Receptor-transporting protein 4 (Rtp4), Mus musculus [Q9ER80]

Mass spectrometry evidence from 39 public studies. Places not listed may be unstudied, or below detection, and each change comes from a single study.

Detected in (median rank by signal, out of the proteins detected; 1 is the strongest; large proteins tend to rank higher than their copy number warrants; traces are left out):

BV-2 cells | rank 2200 of 6100 (2 studies, 1900 to 2600)
hepatocytes | rank 3500 of 7100 (2 studies, 2300 to 4600)
ML-1 cells | rank 4000 of 7000 (1 study)
glomeruli | rank 4700 of 9700 (1 study)
CD8+ T cells | rank 4100 of 7100 (3 studies, 4000 to 4300)
bone marrow-derived macrophages | rank 3900 of 6300 (5 studies, 3100 to 4800)
liver | rank 4700 of 8700 (2 studies, 4600 to 4800)
kidney glomerulus | rank 5000 of 8800 (1 study)
liver sinusoidal endothelial cells | rank 4300 of 6500 (1 study)
cultured microglia | rank 4600 of 7000 (1 study)
intestinal epithelial cells | rank 5000 of 7300 (1 study)
lung | rank 6300 of 9700 (1 study)

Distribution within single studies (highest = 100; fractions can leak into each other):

fractions of 4T1 cells: small extracellular vesicles 100, large extracellular vesicles 87, 2800 g pellet 40

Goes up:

CD19+ B cells sorted from lymph nodes of adult C57BL/6 mice; LPS and IL-4 (24 h) vs naive: 5.5× (n=3)
cytoplasmic fraction of bone marrow cells from INR leukemic mice co-cultured with bone marrow endothelial cells; Compound 27 Elovl1 inhibitor (5 days) vs vehicle: 3.2× (n=3)
membrane fraction of bone marrow cells from INR leukemic mice co-cultured with bone marrow endothelial cells; Compound 27 Elovl1 inhibitor (7 days) vs vehicle: 2.8× (n=3)
immortalized mouse embryonic fibroblasts; Clpp knockout vs control, both with non-targeting siRNA: quantified only in CLPP KO (n=3)
immortalized adult-derived mouse microglial (IMG) cells; LPS (24 h) vs untreated, in wild type cells: quantified only in WT LPS (n=3)
immortalized adult-derived mouse microglial (IMG) cells; LPS (24 h) vs untreated, in Kdm5b knockout cells: quantified only in KO LPS (n=3)
immortalized mouse macrophages with CRISPR MARCKS knockout; LPS (6 h) vs untreated, in MARCKS knockout cells: quantified only in KO LPS 6 h (n=3)
immortalized mouse macrophages with CRISPR MARCKS knockout; LPS (24 h) vs untreated, in MARCKS knockout cells: quantified only in KO LPS 24 h (n=3)
kidney of adult male C57BL/6 mice; sepsis-associated acute kidney injury vs sepsis without kidney injury, both 24 h after LPS: 3× (n=6)
Lin-negative leukemia stem cells sorted from spleens of leukemic mice; Slc6a6 (TauT) knockout vs wild type: 7.8× (n=5)
liver of mice; CDAHFD vs regular chow: 1.6× (n=6)
liver of mice fed a choline-deficient, L-amino acid-defined, high-fat diet; CGI-58 ASO vs control ASO, both on CDAHFD: 1.6× (n=6)
MutuDC dendritic cell line from mouse; CpG vs mock: quantified only in CpG (n=3)
RAW264.7-Dox-Cas9 mouse macrophage cells with Cas9 induced by doxycycline; LPS vs untreated, in ROSA control knockout cells: 1.7× (n=3)

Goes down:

B cells purified from lymph nodes of adult C57BL/6 mice; anti-CD40 (40 h) vs naive: quantified only in naive (n=3)
B cells purified from lymph nodes of adult C57BL/6 mice; anti-CD40 + IL-4 (40 h) vs naive: 3.1× (n=3)
B cells purified from lymph nodes of adult C57BL/6 mice; anti-IgM (40 h) vs naive: quantified only in naive (n=3)
B cells purified from lymph nodes of adult C57BL/6 mice; anti-IgM + anti-CD40 (40 h) vs naive: quantified only in naive (n=3); this study has 2 more such comparisons
mouse brain endothelial bEnd.3 cells; 5 uM corticosterone (24 h) vs medium control: 2.1× (n=5)
immortalized mouse embryonic fibroblasts; Lonp1 siRNA knockdown vs non-targeting siRNA, both in Clpp knockout cells: quantified only in CLPP KO (n=3)
Hoxb8-immortalized myeloid progenitors from C57BL/6 mice differentiated into macrophages in culture; CCDC134 knockout vs control sgRen: 1.6× (n=4)
preosteoclasts derived from mouse bone marrow cells cultured with M-CSF; RANKL vs no RANKL, both with M-CSF and arginine: 2.2× (n=4)
spleen of C57BL/6J mice; 8 weeks vs 4 weeks of age: 1.9× (n=10)

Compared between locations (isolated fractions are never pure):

Mus musculus nuclear extract; kidney vs liver, ZT4: quantified only in Liver ZT4 (n=3)
Mus musculus nuclear extract; lung vs liver, ZT7: 2.2× lower (n=3)

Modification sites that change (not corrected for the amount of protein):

S141 phosphorylation (Q9ER80): ULK1/ULK2 double knockout mouse embryonic fibroblasts; HBSS starvation (1 h) vs fed DMEM, in ULK1-re-expressing cells: 3.2× lower (n=5)
S179 phosphorylation (Q9ER80): mouse NMuMG mammary epithelial cells stably expressing the indicated construct; Fgfr2 lacking exon 18 vs full-length Fgfr2: 1.9× lower (n=4)
S179 phosphorylation (Q9ER80): mouse NMuMG mammary epithelial cells stably expressing the indicated construct; Fgfr2 lacking exon 18 fused to Bicc1 vs full-length Fgfr2 fused to Bicc1: 1.6× higher (n=3)
S179 and/or S181 phosphorylation (Q9ER80): mouse 3T3-L1 adipocytes differentiated in culture; chronic insulin vs untreated, both insulin-stimulated: 2.4× lower (n=4)
S179 and/or S181 phosphorylation (Q9ER80): mouse 3T3-L1 adipocytes differentiated in culture; dexamethasone vs untreated, both insulin-stimulated: 30× lower (n=4)
S179 and/or S181 phosphorylation (Q9ER80): mouse 3T3-L1 adipocytes differentiated in culture; TNF vs untreated, both insulin-stimulated: 2.7× higher (n=4)
S179 and/or S181 phosphorylation (Q9ER80): mouse 3T3-L1 adipocytes differentiated in culture; dexamethasone vs untreated, both unstimulated: 24× lower (n=4)
S179 and/or S181 phosphorylation (Q9ER80): mouse 3T3-L1 adipocytes differentiated in culture; TNF vs untreated, both unstimulated: 2.5× higher (n=4)
S181 phosphorylation (Q9ER80): mouse NMuMG mammary epithelial cells stably expressing the indicated construct; Fgfr2 lacking exon 18 vs full-length Fgfr2: 1.9× lower (n=4)
S181 phosphorylation (Q9ER80): mouse NMuMG mammary epithelial cells stably expressing the indicated construct; Fgfr2 lacking exon 18 fused to Bicc1 vs full-length Fgfr2 fused to Bicc1: 1.6× higher (n=3)